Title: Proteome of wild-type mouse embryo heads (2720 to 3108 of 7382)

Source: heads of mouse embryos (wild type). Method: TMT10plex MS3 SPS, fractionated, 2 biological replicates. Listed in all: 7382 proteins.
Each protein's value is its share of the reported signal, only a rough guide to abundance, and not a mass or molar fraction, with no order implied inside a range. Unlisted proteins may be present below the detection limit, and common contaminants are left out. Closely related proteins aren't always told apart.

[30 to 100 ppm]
Aars2
Aatf
Abcb7
Acad8
Acadm
Acp2
Actr8
Ada
Adi1
Ado
Afg2a
Ahsa2
Ak1
Akr7a2
Akt2
Aldh1a3
Aldh3a2
Alkbh8
Alyref
Ankrd28
Ankrd44
Anln
Apc
Apool
Arf4
Arfgap2
Arhgap28
Arhgdib
Arid4b
Arl6ip5
Aspscr1
Atox1
Atp6v0d1
Atp7a
Atr
Bag3
Bcas3
Bcat2
Blvra
Bpgm
Bub1b
Bud31
Bysl
Cadm3
Calb1
Capn1
Capns1
Ccdc186
Cd109
Cd93
Cdc42bpa
Cdc42ep4
Cdk5rap2
Cdkn1c
Cds2
Cep55
Cetn2
Cfap36
Chid1
Chl1
Chlsn
Chmp1b2
Chuk
Clcc1
Cnot11
Cnot2
Cnpy4
Col9a1
Cpe
Cpq
Creld1
Ctbp2
Ctsl
Custos
Cyp20a1
Dab2ip
Dap3
Dcun1d1
Ddx20
Ddx56
Dennd10
Dgcr8
Dhrs4
Dlg3
Dock6
Drosha
Dynlt1
Dyrk1a
Eef1e1
Efemp1
Egfr
Egln1
Eif4e2
Elavl4
Elmo1
Emc3
Emg1
Eno3
Ep300
Epb41l5
Epha3
Epha7
Eps15
Ercc2
Ercc3
Esyt2
Exosc3
Exosc5
F2
Fam171a2
Fam50a
Fam91a1
Fau
Fbxo30
Fcho2
Fdxr
Fem1b
Fhl3
Fhod1
Fnbp1
Frg1
Fry
Fyco1
Galns
Galnt1
Gas2
Gba1
Gclc
Gfus
Gins3
Gipc1
Gltp
Glul
Gmds
Gnai3
Gnaq
Gnb2
Gne
Gnpat
Gnpnat1
Golga1
Golga5
Golph3l
Gorasp2
Gpaa1
Gpat4
Gpatch8
Gpc4
Gpkow
Grcc10
Grhpr
Grn
Grwd1
Gsdme
Gsr
Gss
Gstm1
Gusb
Hddc2
Heatr3
Hexb
Hexim1
Hibch
Hif1an
Hip1r
Hm13
Hs1bp3
Hsbp1
Hsd17b11
Iah1
Ibtk
Ift172
Igfbp5
Ikbkg
Inpp1
Inpp5b
Ints10
Ints12
Ints6
Iqsec1
Irf2bp2
Irf3
Itga5
Itm2b
Kank4
Katnb1
Kdm5a
Keap1
Kgd4
Kin
Kri1
Lclat1
Ldah
Leo1
Lgmn
Lsm6
Lsm8
Maea
Magi1
Map3k7
Mark1
Mau2
Mecp2
Mecr
Med15
Mepce
Mien1
Mios
Mlh1
Mmp2
Mob4
Mrpl2
Mrpl28
Mrpl9
Mrps30
Mrps5
Mrps9
Mtf2
Mtpap
Myl11
Myo1c
Myt1
N4bp1
Naa10
Ncan
Ncbp3
Ndufa8
Ndufb11
Ndufb6
Ndufs4
Ndufs8
Nek6
Nek7
Nfyc
Nipsnap2
Nkiras2
Nme7
Nop9
Nosip
Npl
Nr3c1
Nras
Nrcam
Nsd3
Numb
Nup35
Nup58
Orc3
Orc4
Os9
Pank4
Paox
Pbdc1
Pcyox1l
Pcyt2
Pdcd6
Pde12
Pde5a
Pdia5
Pef1
Phf5a
Pi4kb
Pik3c3
Pik3r1
Pnkp
Podxl
Polr3c
Polr3e
Ppfia3
Ppie
Ppp3ca
Ppp6r1
Prdm16
Prim2
Prkacb
Prkci
Prkra
Prom1
Prpf39
Psmd9
Psme3ip1
Ptges2
Ptn
Ptpra
Ptrh2
Pum1
Pura
Pwp2
Pwwp3a
Rab21
Rab2a
Rab34
Rad23a
Rala
Ralgapb
Rap2c
Rbm3
Rbm33
Rbm45
Rbmx
Rbpj
Rcn3
Rdh11
Reps1
Rflnb
Rnaseh2a
Robo2
Rpa3
Rpl37a
Rps6ka5
Rrp9
RtcA
Sars2
Scfd2
Sdhc
Selenon
Septin6
Sfrp1
Sfxn3
Sh3bp4
Shoc2
Sin3b
Slc16a1
Slc30a1
Smad4
Smap2
Smarca2
Smg8
Smpd2
Smpd4
Smyd5
Snf8
Snrpd1
Snrpe
Sorbs3
Sox9
Spin1
Srp14
Srsf10
Srsf9
Stk26
Strn
Stt3b
Stxbp3
Sumo3
Syt1
Tamm41
Tax1bp1
Tdg
Tgm2
Tmed9
Tmem209
Tmf1
Tmx2
Tnrc6b
Toe1
Tpmt
Trappc11
Trappc4
Trappc9
Trim56
Tsr1
Ttc1
Ttc21b
Tubb4b
Tut7
Txnl4a
Ube2z
Ubl4a
Ubn1
Ubr1
Ubxn4
Vps16
Vps18
Vps26a
Vps28
Vps37b
Wasf2
Wdr26
Wdr35
Wipi2
Xrcc1
Ythdc2
Ythdf2
Zkscan3
Znf207
Znf598
Znf609
Zswim8